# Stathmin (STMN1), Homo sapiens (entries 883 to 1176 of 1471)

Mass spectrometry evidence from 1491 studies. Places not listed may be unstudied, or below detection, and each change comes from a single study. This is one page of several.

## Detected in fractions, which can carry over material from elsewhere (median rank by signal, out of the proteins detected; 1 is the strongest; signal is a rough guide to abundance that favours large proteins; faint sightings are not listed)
• fibroblasts, cytosol  rank 280 of 6100 (1 study)
• H1703 cells, culture medium  rank 120 of 1100 (1 study)
• neutrophils, neutrophil extracellular traps  rank 94 of 640 (1 study)
• HEK293 cells, soluble fraction  rank 250 of 4300 (1 study)
• KG-1a cells, SMA-resistant membranes  rank 200 of 2700 (1 study)
• breast cancer bone metastatic cells, Dact1 condensates  rank 120 of 1100 (1 study)
• NCI-H2081 cells, culture medium  rank 150 of 1400 (1 study)
• MEG-01 cells, secretome  rank 190 of 2300 (1 study)
• KU812 cells, RNA-binding proteome  rank 140 of 1400 (1 study)
• MIA PaCa-2 cells, culture medium  rank 200 of 2600 (2 studies, 110 to 280)
• fibroblasts, cytosol (Homo sapiens with Murine respirovirus)  rank 300 of 5900 (1 study)
• pancreatic cells, culture medium  rank 76 of 370 (1 study)
• pancreatic ductal adenocarcinoma cells, secretome  rank 220 of 3100 (1 study)
• kidney organoids, cellular fraction  rank 270 of 4100 (1 study)
• MDA-MB-468 cells, culture medium  rank 220 of 2400 (1 study)
• foreskin fibroblasts, cytoplasm  rank 340 of 5900 (1 study)
• dental pulp stem cells, culture medium  rank 220 of 2300 (1 study)
• HCA2 fibroblasts, cytosol  rank 78 of 300 (1 study)
• HL-60 cells, nucleus  rank 200 of 1900 (1 study)
• caudate nucleus, extracellular vesicles  rank 140 of 840 (1 study)
• BxPC-3 cells, culture medium  rank 250 of 2600 (1 study)
• white matter, extracellular vesicles  rank 300 of 3500 (1 study)
• KM12L4a cells, culture medium  rank 270 of 2700 (1 study)
• pancreatic cancer cell lines, culture medium  rank 280 of 2900 (2 studies, 120 to 450)
• frontal cortex, sarkosyl-insoluble fraction  rank 200 of 1400 (2 studies, 50 to 350)
• spinal microtissues, culture medium  rank 150 of 830 (1 study)
• iPSC-derived astrocytes, extracellular vesicles (Homo sapiens with JC polyomavirus)  rank 320 of 3600 (1 study)
• prefrontal cortex, extracellular vesicles  rank 150 of 820 (1 study)
• ASC52telo cells, extracellular vesicles  rank 330 of 3700 (1 study)
• frontal cortex, high-speed pellet  rank 180 of 1100 (1 study)
• neutrophils, cytosol  rank 170 of 980 (2 studies, 130 to 220)
• NB-EBC1 cells, plasma membrane  rank 390 of 5000 (1 study)
• cerebral cortex, synaptoneurosomes  rank 400 of 5400 (1 study)
• Kelly cells, plasma membrane  rank 320 of 3400 (1 study)
• fetal cortex cerebroids, soluble ECM fraction  rank 290 of 2800 (1 study)
• brain white matter, myelin  rank 380 of 4600 (1 study)
• U2OS cells, nucleus  rank 310 of 3100 (1 study)
• THP-1 macrophages, culture medium  rank 180 of 970 (3 studies, 89 to 250)
• MCF-7 cells, culture medium  rank 140 of 580 (1 study)
• SW1573 cells, culture medium  rank 180 of 970 (1 study)
• brain, total lysate  rank 190 of 1100 (1 study)
• HEK293F cells, cytosol  rank 320 of 2900 (1 study)
• HEK293 cells, nucleoplasm  rank 360 of 3700 (2 studies, 310 to 410)
• K562 cells, lysosomes  rank 360 of 3700 (1 study)
• glioblastoma cells, culture medium  rank 290 of 2300 (2 studies, 130 to 440)
• amniotic epithelial cells, culture medium  rank 180 of 890 (1 study)
• HCT116 cells, cytoplasm  rank 330 of 3000 (2 studies, 200 to 460)
• naive pluripotent stem cells, chromatin  rank 460 of 5600 (1 study)
• retina, lysis buffer extract  rank 410 of 4400 (1 study)
• cerebral organoids, extracellular vesicles  rank 220 of 1300 (1 study)
• SW480 cells, culture medium  rank 370 of 3700 (2 studies, 220 to 520)
• Brodmann area 39 cortex, sarkosyl-insoluble fraction  rank 220 of 1200 (1 study)
• A3.01 cells, extracellular vesicles  rank 180 of 770 (1 study)
• Jurkat cells, SMA-resistant membranes  rank 250 of 1500 (1 study)
• amniotic mesenchymal stem cells, culture medium  rank 210 of 970 (1 study)
• bone marrow mesenchymal stromal cells, culture medium  rank 290 of 1900 (1 study)
• PANC-1 cells, extracellular vesicles  rank 350 of 2500 (1 study)
• blood plasma, extracellular vesicles  rank 210 of 930 (1 study)
• iPSC-derived astrocytes, extracellular vesicles  rank 420 of 3600 (1 study)
• U2OS cells, mitochondrial membranes  rank 420 of 3600 (1 study)
• engineered vascular tissue, soluble extract  rank 640 of 8100 (1 study)
• PANC-1 cells, culture medium  rank 380 of 2800 (1 study)
• NGP cells, plasma membrane  rank 540 of 5500 (1 study)
• angular gyrus, sarkosyl-insoluble fraction  rank 470 of 4000 (1 study)
• BJAB cells, cell surface  rank 230 of 940 (1 study)
• H1650 cells, culture medium  rank 200 of 730 (1 study)
• HEK293 cells, mitochondria  rank 580 of 5600 (4 studies, 130 to 1100)
• H2228 cells, culture medium  rank 290 of 1300 (1 study)
• HaCaT cells, culture medium  rank 250 of 980 (2 studies, 170 to 320)
• LAPC-4 cells, extracellular vesicles  rank 590 of 5600 (1 study)
• Jurkat cells, extracellular vesicles  rank 440 of 3100 (2 studies, 420 to 460)
• SU-DHL-5 cells, chromatin  rank 480 of 3400 (1 study)
• HUVEC, culture medium  rank 490 of 3100 (1 study)
• JEG-3 cells, extracellular vesicles (Homo sapiens with Zika virus)  rank 360 of 1600 (1 study)
• Man-13 embryonic stem cells, culture medium  rank 440 of 2300 (1 study)
• MCF10A cells, extracellular vesicles  rank 300 of 1000 (1 study)
• COLO 205 cells, culture medium  rank 450 of 2200 (1 study)
• Huh7 cells, cytoplasm  rank 740 of 5700 (1 study)
• U2OS cells, mitochondria-enriched membranes  rank 620 of 3900 (1 study)
• HEK293T cells, lysosomes  rank 520 of 2700 (1 study)
• DOK cells, migrasomes  rank 480 of 2300 (1 study)
• K562 cells, lysosomal insoluble fraction  rank 610 of 3600 (1 study)
• fibroblasts, mitochondria-enriched membranes  rank 570 of 3100 (1 study)
• HNSCC cell lines, culture medium  rank 580 of 3000 (1 study)
• HBEC34-KT cells, culture medium  rank 750 of 5000 (1 study)
• HEK293T cells, extracellular vesicles  rank 510 of 2300 (4 studies, 370 to 730)
• RPE1 cells, DNA-protein cross-links  rank 510 of 2200 (1 study)
• LoVo cells, culture medium  rank 500 of 2100 (1 study)
• Expi293F cells, extracellular vesicles  rank 610 of 2900 (1 study)
• stem cells from human exfoliated deciduous teeth, culture medium  rank 530 of 2100 (1 study)
• HCT116 cells, membranes  rank 710 of 3800 (1 study)
• MDA-MB-231 cells, extracellular vesicles  rank 530 of 2000 (2 studies, 500 to 550)
• HT-29 cells, culture medium  rank 560 of 2200 (1 study)
• umbilical vein endothelial cells, mitochondria  rank 660 of 2900 (1 study)
• SiHa cells, cytoplasm  rank 570 of 2200 (1 study)
• mesenchymal stromal cells, extracellular vesicles  rank 590 of 2200 (1 study)
• LS1034 cells, culture medium  rank 980 of 5700 (1 study)
• HCT116 cells, nucleus  rank 800 of 3500 (1 study)
• colorectal cancer organoids, culture medium  rank 830 of 3700 (1 study)
• HCT116 cells, culture medium  rank 670 of 2400 (1 study)
• HEK293T cells, mitochondria  rank 760 of 2800 (1 study)
• K562 cells, mitochondria insoluble fraction  rank 750 of 2700 (1 study)
• SH-SY5Y cells, mitochondria  rank 810 of 3000 (1 study)
• HEK293T cells, REEP5-positive ER membrane vesicles  rank 930 of 3700 (1 study)
• vascular smooth muscle cells, extracellular vesicles  rank 950 of 3900 (1 study)
• 16HBE14o- cells, microvesicles (Homo sapiens with Mycobacteroides abscessus)  rank 1000 of 4500 (1 study)
• retina, RIPA buffer extract  rank 1000 of 4600 (1 study)
• nasal epithelial cells, mucus  rank 1100 of 4000 (1 study)
• A549 cells, early endosomes (Homo sapiens with Influenza A virus)  rank 1500 of 7400 (1 study)
• HEK293T cells, microsomes  rank 1500 of 6400 (1 study)
• A549 cells, late endosomes (Homo sapiens with Influenza A virus)  rank 1800 of 7200 (1 study)

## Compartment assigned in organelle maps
• cytosol  U2OS cells, NCI-H1975 cells, HFFF2 cells, HEK293 cells, SGBS adipocytes, SGBS preadipocytes, THP-1 cells, iNeurons, CFBE41o- cells, A549 cells

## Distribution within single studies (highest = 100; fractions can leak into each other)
• haematopoietic and lymphoid cancer cell lines 100, bone cancer cell lines 45, urinary tract cancer cells 42, autonomic ganglia cancer cell lines 31, down to biliary tract cancer cell lines 12
• HBMEC/ciB cells plasma membrane 100, HBMEC/ciB cells crude membranes 96, hCMEC/D3 cells crude membranes 57, hCMEC/D3 cells plasma membrane 50
• HCC1187 cells 100, HCC70 cells 93, BT-549 cells 81, MCF7 cells 64, down to SK-BR-3 cells 37
• HCC1143 cells 100, MDA-MB-157 cells 95, SUM149PT cells 72, T47D cells 68, down to HCC1419 cells 41
• cortical neurons 100, neural progenitor cells 74, induced pluripotent stem cells 30
• Kupffer cells 100, liver sinusoidal endothelial cells 60, hepatic stellate cells 12
• embryoid bodies 100, induced pluripotent stem cells 71, foreskin fibroblasts 50
• induced pluripotent stem cells 100, HT-29 cells 55, RKO cells 31
• Caki-1 cells 100, ECRF24 cells 98, ACHN cells 62, Caki-2 cells 45, down to A-498 cells 24
• Kasumi-1 cells 100, RS4;11 cells 98, OCI-AML2 cells 85, EOL-1 cells 78, down to SD-1 cells 34
• RPMI-7951 cells 100, SK-MEL-1 cells 97, SH-4 cells 87, A375 cells 82, down to SK-MEL-3 cells 41
• ALL-SIL cells 100, HPB-ALL cells 97, DND-41 cells 96, COG-LL-317 cells 81, down to TALL-104 cells 32
• COR-L24 cells 100, TT cells 28, KYSE-270 cells 10, SU.86.86 cells 7
• AsPC-1 cells 100, MIA PaCa-2 cells 58, PL45 cells 30, Hs 766T cells 21
• striatum 100, subplate 99, lateral ganglionic eminence 97, dorsal subventricular zone 91, down to spinal cord 28
• HFE cells 100, MKN cells 19, NUGC cells 12
• fractions of trophectoderm stem cells: whole 100, extracellular vesicles 43
• Jurkat cells 100, SK-N-AS cells 45, HEK293T cells 18, CAL-33 cells 18
• stromal vascular fraction 100, white adipose tissue 59, adipocytes 10
• RPE1 cells 100, U2OS cells 80, HCT116 cells 63, HEK293T cells 45
• HLE cells 100, SNU-387 cells 99, HLF cells 98, PH5CH hepatocytes 59, down to HuH-1 cells 13
• K562 cells 100, Jurkat cells 57, BLM cells 49, NCI-H2030 cells 43, down to NCI-H1975 cells 24
• SW1990 cells 100, Panc 10.05 cells 83, HPAC cells 72, PANC-1 cells 49, down to MIA PaCa-2 cells 20
• Jurkat cells 100, K562 cells 92, U2OS cells 44, HEK293 cells 39, down to LNCaP cells 1
• HLE cells 100, HLF cells 98, SNU-387 cells 97, PH5CH cells 59, down to HuH-1 cells 13
• NCI-H23 cells culture medium 100, NCI-H1437 cells culture medium 25, NCI-H1975 cells culture medium 24
• PANC-1 and stellate cell co-culture 100, PANC-1 cells 98, pancreatic stellate cells 39
• IGROV1 cells 100, KURAMOCHI cells 73, SK-OV-3 cells 72, CaOV3 cells 56, down to NIH:OVCAR-3 cells 30
• reticulocytes 100, bone marrow reticulocytes 38, red blood cells 1
• fractions of neural stem cells: cytosol 100, whole 88, nucleus 24
• MDA-MB-231 cells 100, BT-549 cells 88, MCF10A cells 35
• fractions of HEK293T cells: REEP5-positive ER membrane vesicles 100, microsomes 70, whole 39

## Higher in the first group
• adrenal gland tissue from children; adrenocortical tumour vs normal adrenal tissue: 2× (n=32)
• primary human brain astrocytes cultured from healthy cortical tissue; SARS-CoV-2 infection vs mock: 2.3× (n=3)
• primary human brain astrocytes cultured from healthy cortical tissue; HIV-1 and SARS-CoV-2 co-infection vs mock: 1.4× (n=3)
• primary B cells isolated from human peripheral blood and cultured; EBV infection (4 days) vs uninfected: 4.9× (n=3)
• primary B cells isolated from human peripheral blood and cultured; EBV infection (7 days) vs uninfected: 4.6× (n=3)
• primary B cells isolated from human peripheral blood and cultured; EBV infection (14 days) vs uninfected: 4.2× (n=3)
• primary B cells isolated from human peripheral blood and cultured; EBV infection (28 days) vs uninfected: 4.4× (n=3)
• chromatin fraction of human BLaER1 cells; 24 h after induction vs uninduced, both DMSO vehicle: 1.9× (n=3)
• surgically resected breast tissue from patients with triple-negative breast cancer; triple-negative breast tumor vs matched adjacent non-tumor tissue: 2.2× (n=9)
• human BT-549 breast cancer cells vs human MCF-10A breast epithelial cells; BT-549 triple-negative breast cancer cells vs non-tumorigenic MCF-10A cells: 2.6× (n=9)
• human C3A hepatocellular carcinoma cells; 3D culture vs 2D culture: 2.8× (n=3)
• human Calu-3 cells; SARS-CoV-2 infection (24 h) vs mock: 2.2× (n=3)
• engineered cardiac microtissues from human embryonic stem cell-derived cardiomyocytes and fibroblasts; hESC-macrophage engraftment vs no macrophages, day 3: 1.6× (n=7)
• human pluripotent stem cell-derived cardiac organoids; directed maturation protocol vs serum-free protocol: 1.5× (n=4)
• human cerebral organoids derived from stem cells; day 25 vs day 0 of differentiation: 2× (n=4)
• human cerebral organoids derived from stem cells; day 43 vs day 0 of differentiation: 2.8× (n=4)
• human cerebral organoids derived from stem cells; day 70 vs day 0 of differentiation: 3.6× (n=4)
• human cerebral organoids derived from stem cells; day 120 vs day 0 of differentiation: 2.9× (n=4)
• primary chronic lymphocytic leukemia B cells from peripheral blood of patients, cultured ex vivo; 96 h after BCR stimulation vs before stimulation: 1.8× (n=6)
• colon tissue from colorectal cancer patients; colorectal cancer tumor vs adjacent normal tissue: 1.9× (n=45)
• 10-week cortical organoids differentiated from human induced pluripotent stem cells vs human induced pluripotent stem cells (UCLiOO017-A-1 line); cortical organoids (IDMA medium) vs undifferentiated iPSCs: 3.8× (n=3)
• cultured human cells (FamC set); Torin vs DMSO: 1.6× (n=4)
• human neural stem cells differentiated in culture for 14 days vs human neural stem cells in culture; 14 days of differentiation (PBS) vs undifferentiated: 2× (n=3)
• embryoid bodies differentiated from human hi12 iPSCs vs human hi12 induced pluripotent stem cells; embryoid bodies vs iPSCs: 1.4× (n=3)
• embryoid bodies differentiated from human H9 embryonic stem cells vs human H9 embryonic stem cells; embryoid body differentiation vs undifferentiated stem cells: 1.3× (n=3)
• esophageal biopsies from people; active eosinophilic esophagitis vs controls without active disease: 1.7× (n=15)
• laser-microdissected epithelial cells from human fallopian tube lesions and high-grade serous carcinoma; STIL vs FOXJ1-negative epithelium: 1.8× (n=8)
• laser-microdissected epithelial cells from human fallopian tube lesions and high-grade serous carcinoma; p53 signature vs FOXJ1-negative epithelium: 2.6× (n=5)
• laser-microdissected epithelial cells from human fallopian tube lesions and high-grade serous carcinoma; invasive carcinoma vs FOXJ1-negative epithelium: 3.4× (n=6)
• human HEK293 cells; MRPS31 knockout vs wild type: 1.6× (n=4)
• human HEK293 cells; COX6B1 knockout vs wild type: 1.6× (n=3)
• extracellular vesicles from human HEK-293T cells; TSPAN2 overexpression vs CD63 overexpression: 2× (n=3)
• hepatic progenitor cells (day 9 of differentiation) derived from human embryonic stem cells; HNF4A DNA-binding domain deletion vs wild type, at day 9: 2.6× (n=4)
• immature hepatocytes (day 16 of differentiation) derived from human embryonic stem cells; HNF4A DNA-binding domain deletion vs wild type, at day 16: 2.2× (n=4)
• ionizing radiation-induced senescent human hTERT RPE-1 cells; PRDX6 siRNA vs non-targeting siRNA, in senescent cells: 2× (n=8)
• human Huh7.5 hepatoma cells transduced with lentivirus; Zika virus infection vs mock, in empty-vector control cells: 1.8× (n=4)
• human Huh7.5 hepatoma cells transduced with lentivirus; dengue virus 2 infection vs mock, in empty-vector control cells: 1.7× (n=5)
• human hiPSC-derived Ngn2-induced neurons vs human hiPSCs; Ngn2-induced neurons (18 days) vs hiPSCs: 2.1× (n=2)
• human iPSC-derived NGN2-induced glutamatergic neurons; differentiation time point 10 vs time point 1: 3.6× (n=2)
• H9 human embryonic stem cells differentiating into induced neurons by NGN2 induction; day 1 vs day 0 of neuronal differentiation: 1.3× (n=2)
• H9 human embryonic stem cells differentiating into induced neurons by NGN2 induction; day 2 vs day 0 of neuronal differentiation: 2× (n=2)
• H9 human embryonic stem cells differentiating into induced neurons by NGN2 induction; day 4 vs day 0 of neuronal differentiation: 2.4× (n=2)
• H9 human embryonic stem cells differentiating into induced neurons by NGN2 induction; day 6 vs day 0 of neuronal differentiation: 3.5× (n=2); this study has 3 more such comparisons
• human iPSC-derived NGN2-induced glial-free excitatory neurons (igNeurons) differentiated from iPSCs; 9 days of differentiation vs undifferentiated iPSCs: 5.5× (n=3)
• human iPSC-derived NGN2-induced glial-free excitatory neurons (igNeurons) differentiated from iPSCs; day 40 neurons vs undifferentiated iPSCs: 2.6× (n=3)
• human iPSC-derived cells carrying doxycycline-inducible NGN2, cultured feeder-free; day 7 of neuronal induction vs undifferentiated iPSCs: 2.9× (n=3)
• human iPSC-derived cells carrying doxycycline-inducible NGN2, cultured feeder-free; day 14 of neuronal induction vs undifferentiated iPSCs: 2.3× (n=3)
• human induced pluripotent stem cells 201B7 vs human dermal fibroblasts HDF1388 in culture; iPSC 201B7 vs parental dermal fibroblasts: 2.3× (n=3)
• laser-microdissected inner epidermis (excluding stratum corneum) of human skin biopsies; lesional vs non-lesional skin of psoriasis patients: 1.6× (n=8)
• laser-microdissected inner epidermis (excluding stratum corneum) of human skin biopsies; lesional psoriasis skin vs healthy control skin: 1.9× (n=8)
• preterm infant-derived intestinal epithelial organoid monolayers; live pathobiont cocktail (24 h) vs no treatment: 1.8× (n=3)
• intestinal biopsies (ileum or colon) from newly diagnosed, treatment-naive patients and healthy controls; Crohn's disease vs healthy control: 1.8× (n=67)
• small extracellular vesicles from the supernatant of human iPSC-derived astrocytes; JC polyomavirus infection (day 21) vs mock infection: 2.4× (n=4)
• small extracellular vesicles from the supernatant of human iPSC-derived astrocytes; JC polyomavirus infection (day 28) vs mock infection: 2.5× (n=4)
• human KOLF2.1J iPSCs differentiated into neurons in culture; day 3 of neuronal differentiation vs undifferentiated iPSCs: 2× (n=5)
• human KOLF2.1J iPSCs differentiated into neurons in culture; day 7 of neuronal differentiation vs undifferentiated iPSCs: 2.3× (n=5)
• human KOLF2.1J iPSCs differentiated into neurons in culture; day 10 of neuronal differentiation vs undifferentiated iPSCs: 3.1× (n=5)
• human KOLF2.1J iPSCs differentiated into neurons in culture; day 14 of neuronal differentiation vs undifferentiated iPSCs: 2.2× (n=5); this study has 2 more such comparisons
• human NGN3-inducible iPSC-derived neurons (NGN3m line) differentiated in culture; day 1 vs day 0 of doxycycline-induced NGN3 differentiation: 1.8× (n=3)
• human NGN3-inducible iPSC-derived neurons (NGN3m line) differentiated in culture; day 3 vs day 0 of doxycycline-induced NGN3 differentiation: 3.4× (n=3)
• human NGN3-inducible iPSC-derived neurons (NGN3m line) differentiated in culture; day 5 vs day 0 of doxycycline-induced NGN3 differentiation: 2.6× (n=3)
• human Ff-I01 iPSCs differentiated into hepatocyte-like cells in 2D culture; day 4 of differentiation vs day 0 iPSCs: 2.8× (n=2)
• human Ff-I01 iPSCs differentiated into hepatocyte-like cells in 2D culture; day 9 of differentiation vs day 0 iPSCs: 1.7× (n=3)
• lysosomes isolated by Lyso-IP from human K562 CRISPRi cells (total lysosomal extract); ATP6V1E1 knockdown vs non-targeting control: 2.1× (n=3)
• kidney organoids differentiated from human induced pluripotent stem cells; day 34 vs day 22 of differentiation: 2.1× (n=3)
• left ventricular myocardial tissue of human adults; aortic valve stenosis vs mitral valve regurgitation: 1.5× (n=17)
• liver tissue from patients with hepatocellular carcinoma; hepatocellular carcinoma tumor vs adjacent non-tumor tissue: 3.8× (n=124)
• liver tissue of hepatocellular carcinoma patients; hepatocellular carcinoma tumor vs matched adjacent non-tumor tissue: 5.6× (n=8)
• formalin-fixed paraffin-embedded liver tissue from patients with hepatocellular carcinoma; lymphocyte-rich hepatocellular carcinoma vs adjacent normal tissue: 4.2× (n=13)
• RIPA-soluble protein fraction of human liver tissue; severe alcohol-related hepatitis vs healthy liver: 1.9× (n=11)
• human LUHMES cells differentiated towards neurons in culture; day 15 of differentiation vs day 0, wild type: 3.7× (n=3)
• early-stage non-small cell lung cancer tumours; large cell neuroendocrine carcinoma vs adenocarcinoma: 2.2× (n=10)
• laser-microdissected cells from FFPE lymph node tissue of a patient with composite lymphoma; classical Hodgkin lymphoma cells vs small lymphocytic lymphoma cells: 2.8× (n=4, technical repeats)
• human MCF7 breast cancer cells; long-term estrogen-deprived (LTED) vs parental, both serum-starved and unstimulated: 1.7× (n=3)
• human MCF7 breast cancer cells; long-term estrogen-deprived (LTED) cells in their own estrogen-free medium vs parental cells in normal medium: 1.7× (n=3)
• human MCF7 breast cancer cells; long-term estrogen deprivation vs parental regular medium: 1.8× (n=3)
• human MDA-MB-231 breast cancer cells; NEDD4 siRNA knockdown vs control siRNA: 1.4× (n=3)
• human MDA-MB-231 breast cancer cells vs human MCF-10A breast epithelial cells; MDA-MB-231 triple-negative breast cancer cells vs non-tumorigenic MCF-10A cells: 2.9× (n=9)
• human MO3.13 oligodendroglial cell line; PMA (96 h) vs untreated: 1.9× (n=3)
• human iPSC-derived patterned motor neurons; differentiation time point 10 vs time point 1: 2.5× (n=2)
• neural progenitor cells differentiated from human induced pluripotent stem cells vs human induced pluripotent stem cells; neural progenitor cells vs pluripotent stem cells: 2.3× (n=6)
• iPSC-derived neural stem cells from human donors; 3D neurosphere culture vs 2D monolayer culture: 1.6× (n=5)
• 3D neural stem cell spheroids derived from human SBAD2 iPSCs by neural induction vs human SBAD2 induced pluripotent stem cells; day 21 neural stem cells vs day 0 iPSCs: 2.5× (n=5)
• formalin-fixed paraffin-embedded pancreas tissue from people; pancreatoblastoma vs normal: 6.4× (n=9)
• laser-microdissected cells from formalin-fixed prostate tissue of a patient with signet ring cell carcinoma; signet ring carcinoma cells vs non-cancerous epithelial cells: 2.6× (n=3)
• human RD embryonal rhabdomyosarcoma cells; STAU1 knockdown vs control: 1.7× (n=3)
• human induced pluripotent stem cell-derived retinal pigment epithelium monolayers; 48 h after enzymatic dissociation vs undissociated monolayer: 2× (n=3)
• human RPE1 cells arrested in G1 with palbociclib; enlarged cells vs contact-inhibited cells, both in palbociclib for 6 days: 1.6× (n=3)
• in vitro differentiated human SGBS adipocytes; 10 µM TBBPA vs DMSO (8 days): 2.8× (n=4)
• in vitro differentiated human SGBS adipocytes; 10 µM TBBPS vs DMSO (8 days): 1.8× (n=4)
• in vitro differentiated human SGBS adipocytes; 10 µM TCBPA vs DMSO (8 days): 1.9× (n=4)
• human SH-SY5Y neuroblastoma cells; differentiated vs undifferentiated, wild type: 1.6× (n=3)
• human pluripotent stem cells differentiating into cerebral organoids; 4 days vs 0 min of differentiation: 1.4× (n=4)
• human pluripotent stem cells differentiating into cerebral organoids; 8 days vs 0 min of differentiation: 1.7× (n=4)
• human SW620 colorectal adenocarcinoma cells vs human SW480 colorectal adenocarcinoma cells; SW620 vs SW480 cells: 1.4× (n=3)
• human thymus tissue; type B3 thymoma vs type A thymoma: 6.6× (n=5)
• extracellular vesicles from human U266 multiple myeloma cells vs extracellular vesicles from human MM.1s multiple myeloma cells; U266 EVs vs MM.1s EVs: 2.8× (n=3)
• uterine fibroid tissue from women undergoing surgery vs uterine myometrium tissue from women undergoing surgery for uterine fibroids; fibroid vs myometrium: 1.7× (n=39)
• tissue-engineered human veins; reconditioning with whole blood vs decellularized: 2.2× (n=15)

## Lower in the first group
• human 1BR3-hTERT immortalized fibroblasts; 6 Gy irradiation (48 h) vs untreated, in PBRM1 knockout cells: 1.7× (n=2)
• human 22Rv1 prostate cancer cells; PeS-9 (4 µM, 48 h) vs DMSO vehicle: 1.6× (n=3)
• human A375 melanoma cells; auranofin vs untreated control: 1.9× (n=3)
• human A375 melanoma cells; TYW2 knockout vs wild type: 1.5× (n=6)
• human A549 lung carcinoma cells (lysate); actinomycin D + nutlin-3a vs untreated: 9.9× (n=3)
• human A549 lung adenocarcinoma cells expressing ACE2 and H2B-mRFP, infected with SARS-CoV-2; MDM2 knockout vs non-targeting control, both infected with SARS-CoV-2: 1.9× (n=4)
• human A549 lung adenocarcinoma cells; bleomycin (60 ug/mL, 72 h) vs DMSO control: 1.6× (n=5)
• human A549 lung carcinoma cells; cisplatin vs dimethylformamide vehicle: 1.7× (n=5)
• differentiated polarized monolayers of human ARPE-19 cells; LPS (24 h) vs untreated: 1.4× (n=3)
• human ASC/TERT1 adipose-derived mesenchymal stem cells carrying an empty vector; osteogenic induction for 14 days vs growth medium (day 0), mock control cells: 1.9× (n=3)
• human ASC/TERT1 adipose-derived mesenchymal stem cells carrying a control shRNA vector; osteogenic induction for 14 days vs growth medium (day 0), control shRNA cells: 1.6× (n=3)
• human bone marrow-derived mesenchymal stromal cells expanded in culture; adipogenic differentiation (14 days) vs undifferentiated: 9.8× (n=5)
• human colon cancer epithelial cells in culture; PCM554 vs control: 1.8× (n=3)
• differentiated epithelial cells of human colon organoids grown in vitro vs stem cells of human colon organoids grown in vitro; differentiated cells vs stem cells: 2.1× (n=3)
• human colorectal cancer patient-derived organoid cells; IKKα knockout vs wild type: 1.7× (n=3)
• cultured human cells; covalent PIN1 inhibitor CL41 vs DMSO: 1.6× (n=2)
• cultured human cells; STM METTL3 inhibitor vs DMSO: 1.3× (n=4)
• human neocortex-derived neuroepithelial stem cell cultures; 30 days of differentiation vs undifferentiated stem cells: 2.2× (n=3)
• human neocortex-derived neuroepithelial stem cell cultures; 60 days of differentiation vs undifferentiated stem cells: 8.1× (n=3)
• human neocortex-derived neuroepithelial stem cell cultures; 90 days of differentiation vs undifferentiated stem cells: 3.8× (n=3)
• human neocortex-derived neuroepithelial stem cell cultures; 120 days of differentiation vs undifferentiated stem cells: 5.4× (n=2)
• adipocytes differentiated in culture from stromal vascular fraction cells of human subcutaneous adipose tissue; rosiglitazone vs solvent control: 2.3× (n=7)
• human gingival fibroblasts cultured in vitro; HSV-1 infection 72 h vs 0 h: 1.6× (n=3)
• human GSC456 glioblastoma stem cells; YRDC knockdown vs control knockdown, both in high threonine medium: 1.3× (n=4)
• culture medium of human HaCaT keratinocytes; V8 protease (24 h) vs vehicle control: 3.7× (n=5)
• human HAP1 cells; IFNα2a vs untreated, in USP18 knockout: 1.6× (n=3)
• human HCT116 colorectal cancer cells; BRG1 knockout after 8 months vs early time point: 1.5× (n=2)
• human HCT116 colorectal carcinoma cells; auranofin vs untreated control: 1.9× (n=3)
• human HEK293 Flp-In T-REx cells; ATP5MG-tFT expression vs no fusion protein: 1.7× (n=4)
• human HEK293 wild-type cells; hypoxia (1% O2, 1 week) vs normoxia (21% O2): 1.7× (n=3)
• human HEK293T cells; MG132 vs DMSO in complete medium: 2× (n=4)
• human HEK293T cells; MG132 vs DMSO in cysteine-free medium: 2.6× (n=4)
• human Hep3B hepatoma cells with endogenous PNPLA3 (HiBiT-tagged); PNPLA3-I148M vs wild-type PNPLA3: 1.6× (n=8)
• human Hep3B hepatoma cells with endogenous PNPLA3 (HiBiT-tagged); PNPLA3-I148M vs wild-type PNPLA3, both treated with oleic acid for 16 h: 1.5× (n=8)
• human HFF-1 foreskin fibroblasts; HCMV infection (72 h) vs mock, in wild-type cells: 1.6× (n=4)
• human HFF-1 foreskin fibroblasts; HCMV infection (48 h) vs mock, in ZAP knockout cells: 1.5× (n=4)
• human HFFF-TERT fibroblasts; MG132 (from 2 h after infection) vs no MG132, in vaccinia virus infection at 12 h: 1.4× (n=3)
• human HT-1080 fibrosarcoma cells; miR-940 overexpression vs control pre-miR transfection: 1.8× (n=4)
• human HT29 colorectal cancer cells; PHD2 and GSTP1 double knockout vs control: 2× (n=3)
• human Huh7 hepatoma cells; MERS-CoV infection (24 h) vs mock: 1.4× (n=3)
• human Huh7 cells; 10 µM DUBTAC A1 (48 h) vs DMSO: 1.7× (n=3)
• NP-40-soluble fraction of human IMR90 lung fibroblasts; replicative senescent vs proliferative: 1.8× (n=4)
• total lysate of human IMR90 lung fibroblasts; replicative senescent vs proliferative: 1.8× (n=4)
• proliferative early-passage human IMR90 lung fibroblasts; Inflachromene (5 days) vs untreated: 3.9× (n=3)
• proliferative early-passage human IMR90 lung fibroblasts; serum starvation (0.01% FBS, 1 day) vs complete medium: 2.1× (n=3)
• induced hepatocytes differentiated from human iPSCs in culture vs human induced pluripotent stem cells; induced hepatocytes vs iPSCs, both control: 3.4× (n=5)
• day-12 induced neurons derived from human H9 embryonic stem cells; FAM134A/C double knockout vs wild type: 2.1× (n=3)
• day-12 induced neurons derived from human H9 embryonic stem cells; FAM134A/B/C triple knockout vs wild type: 2.4× (n=3)
• day-12 induced neurons derived from human H9 embryonic stem cells; FAM134A/B/C and TEX264 quadruple knockout vs wild type: 2.2× (n=3)
• day-12 induced neurons derived from human H9 embryonic stem cells; FAM134A/B/C, TEX264 and CCPG1 quintuple knockout vs wild type: 2.2× (n=3)
• day-12 induced neurons derived from human H9 embryonic stem cells; ATG12 knockout vs wild type: 2.1× (n=3)